Equus caballus NUBPL – nucleotide binding protein-like

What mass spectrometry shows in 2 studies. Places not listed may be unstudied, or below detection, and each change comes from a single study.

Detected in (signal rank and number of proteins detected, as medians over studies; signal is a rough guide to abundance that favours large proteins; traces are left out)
* right atrium [#1300 of 4800 (1 study)]
* right ventricle [#1200 of 4600 (1 study)]
* left ventricle [#1300 of 4500 (1 study)]
* left atrium [#1500 of 3500 (2 studies, 1200 to 1700)]